**Sus scrofa ACYP2, Acylphosphatase-2 [P00819]**

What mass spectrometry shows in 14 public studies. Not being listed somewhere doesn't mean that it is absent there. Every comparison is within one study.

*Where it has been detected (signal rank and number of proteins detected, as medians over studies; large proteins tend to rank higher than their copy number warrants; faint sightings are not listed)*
• fermented sausage (Sus scrofa with Lactococcus lactis); #240 of 1900 (1 study)
• skeletal muscle; #300 of 1900 (2 studies, 240 to 370)
• skeletal muscle; #200 of 780 (1 study)
• heart left ventricle; #540 of 2400 (2 studies, 500 to 570)
• longissimus dorsi muscle; #920 of 5100 (1 study)
• heart; #710 of 2400 (1 study)
• cerebral cortex; #1300 of 4600 (1 study)
• stomach fundus; #950 of 2400 (1 study)
• caudate nucleus; #1600 of 5100 (1 study)
• liver; #2600 of 5600 (1 study)
• pancreas; #2800 of 6500 (2 studies, 2400 to 3300)
• pituitary gland; #3000 of 6400 (1 study)
• pancreatic ductal organoids; #4100 of 8300 (1 study)

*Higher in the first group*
• 6 months vs 0 months old, large-body Lijiang pigs [longissimus dorsi muscle of large-body Lijiang pigs]: 6x (n=3)
• 6 months vs 0 months old, small-body Lijiang pigs [longissimus dorsi muscle of small-body Lijiang pigs]: 5.8x (n=3)

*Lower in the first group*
• Duchenne muscular dystrophy model (DMD exon 52 deletion) vs wild type [skeletal muscle (tibialis cranialis) of 3.5-month-old pigs]: 2.1x (n=3)